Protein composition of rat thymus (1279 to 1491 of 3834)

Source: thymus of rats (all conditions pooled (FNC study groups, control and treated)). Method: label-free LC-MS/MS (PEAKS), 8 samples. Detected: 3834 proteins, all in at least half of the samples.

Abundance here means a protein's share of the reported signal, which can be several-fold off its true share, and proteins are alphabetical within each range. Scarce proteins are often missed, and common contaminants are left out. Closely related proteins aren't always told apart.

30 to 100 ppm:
A0A0G2JWZ2 (Amine oxidase)
AABR07021955.1 (3-beta-hydroxysterol Delta (14)-reductase)
Abi1 (Abl interactor 1)
Acap1 (ArfGAP with coiled-coil ankyrin repeat and PH domains 1)
Acot9 (Acyl-CoA thioesterase 9)
Acsl1 (Long-chain-fatty-acid--CoA ligase 1)
Adi1 (Acireductone dioxygenase)
Afm (Afamin)
Akr1b8 (Aldo-keto reductase family 1 member B8)
Aldh18a1 (Delta-1-pyrroline-5-carboxylate synthase)
Aldh4a1 (Multifunctional fusion protein)
Arhgap15 (Rho GTPase-activating protein 15)
Arl3 (ADP-ribosylation factor-like protein 3)
Arpc5l (Actin-related protein 2/3 complex subunit 5-like protein)
Asns (Asparagine synthetase [glutamine-hydrolyzing])
Aspscr1 (ASPSCR1 tether for SLC2A4 UBX domain-containing)
Atp2a3 (Calcium-transporting ATPase)
Atp5me (ATP synthase F(0) complex subunit e, mitochondrial)
Atp5pf (ATP synthase peripheral stalk subunit F6, mitochondrial)
Babam1 (BRISC and BRCA1-A complex member 1)
Bdh1 (D-beta-hydroxybutyrate dehydrogenase, mitochondrial)
Bin1 (Myc box-dependent-interacting protein 1)
Birc6 (Baculoviral IAP repeat-containing 6)
Brcc3 (Lys-63-specific deubiquitinase BRCC36)
Bsg (Basigin)
Carhsp1 (Calcium-regulated heat stable protein 1)
Casp3 (Caspase-3)
Cbfb (Core-binding factor subunit beta)
Ccdc25 (Coiled-coil domain-containing protein 25)
Ccdc47 (PAT complex subunit CCDC47)
Cd8a (T-cell surface glycoprotein CD8 alpha chain)
Cdk11b (Cyclin-dependent kinase 11B)
Cdk2 (Cyclin-dependent kinase 2)
Cfh (Complement inhibitory factor H)
Chmp4b (Charged multivesicular body protein 4B)
Clic4 (Chloride intracellular channel protein)
Clns1a (Methylosome subunit pICln)
Clta (Clathrin light chain)
Cox5a (Cytochrome c oxidase subunit 5A, mitochondrial)
Cp (Ceruloplasmin)
Cpox (Oxygen-dependent coproporphyrinogen-III oxidase, mitochondrial)
Ctdp1 (Protein-serine/threonine phosphatase)
Ctps1 (CTP synthase)
Cul1 (Cul1 protein)
Cul4b (Cullin 4B)
Cwf19l1 (CWF19-like 1 cell cycle control (S. pombe) (Predicted))
Cybc1 (Cytochrome b-245 chaperone 1)
Cyfip2 (Cytoplasmic FMR1-interacting protein 2)
Dbr1 (Debranching RNA lariats 1)
Def6 (DEF6 guanine nucleotide exchange factor)
Dgka (Diacylglycerol kinase alpha)
Dnajc2 (DnaJ homolog subfamily C member 2)
Dnajc7 (DnaJ heat shock protein family (Hsp40) member C7)
Dnajc8 (DnaJ homolog subfamily C member 8)
Dync1li1 (Dynein light intermediate chain)
Dynlrb1 (Dynein light chain roadblock-type 1)
Dynlt1 (Dynein light chain Tctex-type 1)
Ech1 (Delta(3,5)-Delta(2,4)-dienoyl-CoA isomerase, mitochondrial)
Echdc1 (Ethylmalonyl-CoA decarboxylase)
Eci2 (Enoyl-CoA delta isomerase 2)
Eefsec (Eefsec protein)
Eif2b4 (Translation initiation factor eIF2B subunit delta)
Eif3g (Eukaryotic translation initiation factor 3 subunit G)
Eno3 (Beta-enolase)
Enpep (Glutamyl aminopeptidase)
Epb41l2 (Erythrocyte membrane protein band 4.1-like 2)
Erap1 (Aminopeptidase)
Erp29 (Endoplasmic reticulum resident protein 29)
Esyt2 (Extended synaptotagmin 2)
Ets1 (Protein C-ets-1)
Fam98b (Family with sequence similarity 98, member B)
Fip1l1 (FIP1-like 1 protein)
Flii (FLII actin-remodeling protein)
Fnbp1 (Formin-binding protein 1)
Fubp3 (Far upstream element-binding protein 3)
G3bp2 (G3BP stress granule assembly factor 2)
Gabarapl2 (Gamma-aminobutyric acid receptor-associated protein-like 2)
Gabpa (GA repeat binding protein alpha (Predicted))
Gale (UDP-glucose 4-epimerase)
Galk2 (N-acetylgalactosamine kinase)
Gfpt1 (Glutamine--fructose-6-phosphate transaminase (isomerizing))
Gorasp2 (Golgi reassembly-stacking protein 2)
Gpd1l (Glycerol-3-phosphate dehydrogenase)
Gps1 (COP9 signalosome complex subunit 1)
Grk2 (G protein-coupled receptor kinase)
Gtf2b (Transcription initiation factor IIB)
Hebp1 (Hebp1 protein)
Hnrnph3 (Heterogeneous nuclear ribonucleoprotein H3 (2H9) (Predicted) isoform CRA_c)
Hrg (Histidine-rich glycoprotein)
Iah1 (Isoamyl acetate-hydrolyzing esterase 1 homolog)
Ide (Insulin-degrading enzyme)
Idi1 (Isopentenyl-diphosphate Delta-isomerase)
Ighv3-72l1 (Ig-like domain-containing protein)
Ikzf2 (IKAROS family zinc finger 2)
Ikzf3 (IKAROS family zinc finger 3)
Ilk (Scaffold protein ILK)
Inpp1 (Inositol polyphosphate-1-phosphatase)
Ipo7 (Importin 7)
Jpt1 (Jupiter microtubule associated homolog 1)
Larp7 (La-related protein 7)
Ldb1 (Ldb1 protein)
Lims1 (LIM and senescent cell antigen-like-containing domain protein)
LOC100912599 (NADH dehydrogenase [ubiquinone] iron-sulfur protein 6 mitochondrial)
LOC652956 (55 kDa erythrocyte membrane protein)
Lsm12 (LSM12 homolog)
Macf1 (Microtubule-actin cross-linking factor 1)
Manf (Mesencephalic astrocyte-derived neurotrophic factor)
Mapkapk2 (Non-specific serine/threonine protein kinase)
Mbd3 (Mbd3 protein)
Mcmbp (Mini-chromosome maintenance complex-binding protein)
Mcpt1 (Mast cell protease 1)
Mier1 (Mesoderm induction early response protein 1)
Mlec (Malectin)
Mogs (Mannosyl-oligosaccharide glucosidase)
Mrpl12 (Mitochondrial ribosomal protein L12)
Mt-co1 (Cytochrome c oxidase subunit 1)
Mtap (S-methyl-5'-thioadenosine phosphorylase)
Myg1 (MYG1 exonuclease)
Naa15 (N(alpha)-acetyltransferase 15 NatA auxiliary subunit)
Naa50 (Mak3 homolog (S. cerevisiae) (Predicted))
Ncaph (Condensin complex subunit 2)
Ndufab1 (Acyl carrier protein)
Ndufv1 (NADH dehydrogenase [ubiquinone] flavoprotein 1 mitochondrial)
Nfkb1 (Nuclear factor NF-kappa-B p105 subunit)
Nt5c2 (Cytosolic purine 5'-nucleotidase)
Nudt5 (ADP-sugar pyrophosphatase)
Numa1 (Nuclear mitotic apparatus protein 1)
Nup107 (Nuclear pore complex protein)
Nup35 (Nucleoporin NUP35)
Osgep (tRNA N6-adenosine threonylcarbamoyltransferase)
Paxx (PAXX non-homologous end joining factor)
Pdcd6 (Programmed cell death protein 6)
Pdlim5 (PDZ and LIM domain protein 5)
Pip4k2a (Phosphatidylinositol 5-phosphate 4-kinase type-2 alpha)
Pip4k2c (Phosphatidylinositol 5-phosphate 4-kinase type-2 gamma)
Pitrm1 (Pitrilysin metalloproteinase 1)
Pmm2 (Phosphomannomutase)
Pnn (Pinin)
Pola2 (DNA polymerase alpha subunit B)
Polr2j (Polymerase (RNA) II (DNA directed) polypeptide J (Predicted))
Ppm1b (Protein phosphatase 1B)
Ppp1r8 (Protein phosphatase 1 regulatory (Inhibitor) subunit 8)
Ppp2r2a (Serine/threonine-protein phosphatase 2A 55 kDa regulatory subunit B alpha isoform)
Ppp2r5a (Serine/threonine-protein phosphatase 2A 56 kDa regulatory subunit)
Ppp5c (Serine/threonine-protein phosphatase)
Prkra (Interferon-inducible double-stranded RNA-dependent protein kinase activator A)
Prmt5 (Protein arginine N-methyltransferase 5)
Prpf31 (Pre-mRNA-processing factor 31)
Prpf38a (Pre-mRNA-splicing factor 38A)
Prpf6 (Pre-mRNA-processing factor 6)
Pxn (Paxillin)
Pycr2 (Pyrroline-5-carboxylate reductase 2)
Rab10 (RAB10 member RAS oncogene family)
Rab2a (Ras-related protein Rab-2A)
Rab8a (Ras-related protein Rab-8A)
Rad23b (UV excision repair protein RAD23 homolog B)
Rad50 (DNA repair protein RAD50)
Rap1a (Ras-related protein Rap-1A)
Rasal3 (RAS protein activator-like 3)
Rbbp9 (Serine hydrolase RBBP9)
Rbm22 (Pre-mRNA-splicing factor RBM22)
Rela (Transcription factor p65)
Rfc2 (Replication factor C subunit 2)
Rftn1 (Raftlin lipid raft linker 1)
Rida (2-iminobutanoate/2-iminopropanoate deaminase)
Rnmt (mRNA cap guanine-N(7) methyltransferase)
Rnps1 (RNA-binding protein with serine-rich domain 1)
Rpl22l1 (RCG41580 isoform CRA_a)
Rpl38 (Large ribosomal subunit protein eL38)
Rps15 (Small ribosomal subunit protein uS19)
Rraga (Ras-related GTP-binding protein A)
Rtca (RNA 3'-terminal phosphate cyclase)
S100a10 (Calpactin I light chain)
Scp2 (Acetyl-CoA C-myristoyltransferase)
Scpep1 (Retinoid-inducible serine carboxypeptidase)
Sdhc (Succinate dehydrogenase cytochrome b560 subunit mitochondrial)
Sec23ip (RCG40648 isoform CRA_b)
Sec61a1 (Protein transport protein Sec61 subunit alpha isoform 1)
Sh3kbp1 (SH3 domain-containing kinase-binding protein 1)
Skic8 (Superkiller complex protein 8)
Slc3a2 (Amino acid transporter heavy chain SLC3A2)
Smarcb1 (SWI/SNF-related matrix-associated actin-dependent regulator of chromatin subfamily B member 1)
Snrpb2 (RCG27500 isoform CRA_c)
Son (SON DNA and RNA-binding protein)
Spcs2 (Signal peptidase complex subunit 2)
Stambpl1 (LOC687696 protein)
Stat6 (Signal transducer and activator of transcription)
Suclg2 (Succinate--CoA ligase)
Sun2 (Sad1 and UNC84 domain-containing 2)
Sympk (Symplekin)
Tbca (Tubulin-specific chaperone A)
Tbl1xr1 (TBL1X receptor 1)
Tial1 (Tia1 cytotoxic granule-associated RNA-binding protein-like 1)
Tkfc (Triokinase/FMN cyclase)
Tomm34 (Mitochondrial import receptor subunit TOM34)
Tpd52l2 (Tumor protein D54)
Trmt112 (Multifunctional methyltransferase subunit TRM112-like protein)
Tsnax (Translin-associated protein X)
Ttc37 (Tetratricopeptide repeat domain 37)
Ttc38 (Tetratricopeptide repeat protein 38)
Ube2k (E2 ubiquitin-conjugating enzyme)
Ubfd1 (Similar to D7Wsu128e protein)
Ubxn1 (UBX domain-containing protein 1)
Uqcrfs1 (Cytochrome b-c1 complex subunit Rieske, mitochondrial)
Urod (Uroporphyrinogen decarboxylase)
Usp14 (Ubiquitin carboxyl-terminal hydrolase)
Usp4 (Ubiquitin carboxyl-terminal hydrolase)
Vcpip1 (Deubiquitinating protein VCPIP1)
Vps26b (Similar to Vacuolar protein sorting 26 homolog (VPS26 protein homolog) isoform CRA_a)
Vtn (Vitronectin)
Xrcc5 (X-ray repair cross-complementing protein 5)
Zmat2
Znf830 (Zinc finger protein 830)